# Rattus norvegicus Rcn1 – Reticulocalbin-1 [D3ZUB0]

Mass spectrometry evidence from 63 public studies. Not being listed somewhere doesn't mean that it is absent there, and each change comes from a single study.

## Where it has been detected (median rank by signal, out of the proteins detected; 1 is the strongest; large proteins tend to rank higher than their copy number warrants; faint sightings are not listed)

• bone marrow mesenchymal stromal cells [#83 of 7300 (1 study)]
• cardiac fibroblasts [#120 of 2800 (1 study)]
• R28 cells [#180 of 4200 (1 study)]
• submandibular gland [#220 of 4700 (1 study)]
• RCS cells [#190 of 3400 (1 study)]
• astrocytes [#210 of 2200 (2 studies, 200 to 220)]
• atrial cardiomyocytes [#340 of 4400 (1 study)]
• cardiomyocyte-neuron co-culture [#290 of 2500 (1 study)]
• cardiomyocytes [#400 of 4000 (3 studies, 360 to 680)]
• glomerulus [#730 of 6200 (1 study)]
• primitive heart tube [#830 of 7100 (1 study)]
• cultured neuronal cells [#840 of 6300 (1 study)]
• INS-1 cells [#790 of 5000 (1 study)]
• cortical neurons [#780 of 4700 (1 study)]
• heart primordium [#1000 of 7200 (1 study)]
• INS-1E cells [#1000 of 6300 (2 studies, 280 to 1800)]
• trigeminal ganglion [#960 of 4800 (1 study)]
• C6 cells [#400 of 770 (1 study)]
• nucleus accumbens [#1200 of 5900 (2 studies, 1100 to 1200)]
• right atrium [#1200 of 5700 (1 study)]
• lung [#1400 of 7600 (2 studies, 1000 to 1700)]
• left atrium [#1200 of 5600 (1 study)]
• ovary [#870 of 2400 (1 study)]
• testis [#1200 of 4400 (2 studies, 940 to 1400)]
• neurointermediate lobe of pituitary [#1500 of 7400 (2 studies, 1100 to 1900)]
• medial amygdala [#1300 of 4500 (1 study)]
• left ventricle [#1600 of 5400 (1 study)]
• PC12 cells [#1400 of 3900 (1 study)]
• right ventricle [#1600 of 5300 (1 study)]
• kidney tubules [#1800 of 5900 (1 study)]
• heart [#1500 of 4400 (7 studies, 760 to 2400)]
• skeletal muscle [#1400 of 3400 (1 study)]
• heart left ventricle [#1600 of 3300 (4 studies, 1400 to 1700)]
• kidney [#2500 of 7300 (3 studies, 1600 to 2900)]
• hippocampus [#2200 of 5200 (6 studies, 1400 to 2800)]
• medial prefrontal cortex [#2200 of 4500 (1 study)]
• oligodendrocyte precursor cells [#2100 of 3400 (1 study)]
• liver [#2300 of 4100 (3 studies, 1900 to 2400)]
• frontal cortex [#2800 of 5800 (2 studies, 1800 to 3800)]
• neocortex [#2200 of 3300 (1 study)]
• thymus [#2400 of 3800 (1 study)]
• spinal cord [#3500 of 6700 (2 studies, 3400 to 3600)]
• Sertoli cells [#3000 of 4400 (1 study)]

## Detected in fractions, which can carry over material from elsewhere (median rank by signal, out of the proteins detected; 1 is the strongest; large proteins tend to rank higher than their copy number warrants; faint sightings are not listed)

• cardiomyocytes, membranes and myofilaments [#110 of 1500 (1 study)]
• INS-1E cells, membranes [#500 of 9300 (1 study)]
• L6 myoblasts, membranes [#980 of 6200 (1 study)]
• INS-1E cells, nucleus [#1700 of 9300 (1 study)]

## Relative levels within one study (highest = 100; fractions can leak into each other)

• lung 100, testis 68, skeletal muscle 64, kidney 30
• fractions of INS-1E cells: membranes 100, nucleus 27, whole 22, cytoplasm 1

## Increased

• neonatal rat ventricular myocytes in culture | Tbx18 transduction vs GFP transduction | 1.9x (n=5)

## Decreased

• angiotumoroids of primary rat breast tumor cells co-cultured with adipose-derived microvascular fragments in low-attachment culture vs spheroids of primary rat breast tumor cells grown in low-attachment culture | angiotumoroid (tumor cells plus microvascular fragments) vs tumor cell spheroid | 1.8x (n=4)

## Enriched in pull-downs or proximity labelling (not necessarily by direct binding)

• streptavidin pull-downs of pacSph-labelled sphingolipid-protein complexes from Sgpl1-knockout rat Ins1E cells | UV crosslinking vs no UV, after pacSph labelling | 4.1x (n=4, technical repeats)
• RFP-Trap pull-downs from neonatal rat ventricular myocytes | PDE2A2-mCherry pull-down vs mCherry alone | 2.5x (n=3)
• RFP-Trap pull-downs from neonatal rat ventricular myocytes | PDE3A1-mCherry pull-down vs mCherry alone | 9x (n=3)
• RFP-Trap pull-downs from neonatal rat ventricular myocytes | PDE3A2-mCherry pull-down vs mCherry alone | 5.7x (n=3)

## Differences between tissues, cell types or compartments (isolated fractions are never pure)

• Rattus norvegicus | C6 glioma cells vs astrocytes | 2.1x lower (n=11)
• Rattus norvegicus | cardiac fibroblasts vs cardiomyocytes | 2.4x higher (n=3)
• Rattus norvegicus INS-1E cells | cytoplasm vs total lysate | 21x lower (n=3)
• Rattus norvegicus INS-1E cells | membrane fraction vs total lysate | 3.7x higher (n=3)
• Rattus norvegicus | tubules vs glomeruli, after ex vivo perifusion | 4.1x lower (n=3)
• heart tissue of rats | left atrium vs left ventricle | 1.5x higher (n=3)
• Rattus norvegicus | lung vs kidney | 3.1x higher (n=4)
• heart tissue of rats | right atrium vs right ventricle | 1.6x higher (n=3)
• Rattus norvegicus | leg muscle vs kidney | 2.2x higher (n=4)
• Rattus norvegicus | testis vs kidney | 2.3x higher (n=4)
• Rattus norvegicus | testis vs liver | 4.4x higher (n=3)